Title: yceH (Uncharacterized protein YceH), Bacillus subtilis [O34833]

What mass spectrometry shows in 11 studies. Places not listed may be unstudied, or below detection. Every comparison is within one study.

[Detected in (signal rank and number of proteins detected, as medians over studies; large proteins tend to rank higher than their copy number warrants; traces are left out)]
• cultured cells — no. 250 of 1700 (8 studies, middle half 210 to 320)
• pellicle biofilm — no. 310 of 2500 (1 study)
• spores — no. 780 of 1800 (1 study)

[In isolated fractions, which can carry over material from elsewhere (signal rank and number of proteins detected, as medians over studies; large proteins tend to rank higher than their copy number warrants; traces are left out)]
• cultured cells, cytosol — no. 280 of 1100 (1 study)
• cultured cells, soluble fraction — no. 410 of 1700 (1 study)

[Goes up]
• 3% ethanol (60 min) vs untreated — Bacillus subtilis PY79 wild-type cells — 2.1x (n=3)
• 3% ethanol (60 min) vs untreated, in stressosome deletion strain — Bacillus subtilis PY79 cells with clean deletion of rsbRA-rsbS and all other stressosome components — 2.5x (n=3)
• 3% ethanol (60 min) vs untreated, in rsbRA/rsbS stop-codon strain — Bacillus subtilis PY79 cells with stop codons in rsbRA and rsbS and deletion of other stressosome components — 1.8x (n=3)
• 20 h vs 8 h of biofilm growth — pellicle biofilm of Bacillus subtilis NCIB 3610 — 1.6x (n=3)

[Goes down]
• transition phase vs late exponential phase, (p)ppGpp0 mutant — Bacillus subtilis 168 cells grown in LB — 1.6x (n=4)